Carboxypeptidase D (CPD) in Canis lupus

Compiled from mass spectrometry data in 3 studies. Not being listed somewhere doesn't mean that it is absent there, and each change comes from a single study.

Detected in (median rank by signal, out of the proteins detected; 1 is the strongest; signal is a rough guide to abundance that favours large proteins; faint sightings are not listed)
• endothelial colony-forming cells: rank 2300 of 7200 (1 study)

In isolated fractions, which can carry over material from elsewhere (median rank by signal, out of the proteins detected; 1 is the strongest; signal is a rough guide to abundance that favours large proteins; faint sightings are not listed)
• dog uterine stromal cells, extracellular vesicles: rank 600 of 2200 (1 study)

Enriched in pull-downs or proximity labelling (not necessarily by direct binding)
• anti-GFP pull-downs from MDCK-C7 cells expressing tagged human claudins or GFP | claudin 10b pull-down vs GFP alone | 2.2-fold (n=4)
• anti-GFP pull-downs from MDCK-C7 cells expressing tagged human claudins or GFP | claudin 11 pull-down vs GFP alone | 2.4-fold (n=4)
• anti-GFP pull-downs from MDCK-C7 cells expressing tagged human claudins or GFP | claudin 12 pull-down vs GFP alone | 2.3-fold (n=4)
• anti-GFP pull-downs from MDCK-C7 cells expressing tagged human claudins or GFP | claudin 14 pull-down vs GFP alone | 2.2-fold (n=4); this study has 2 more such comparisons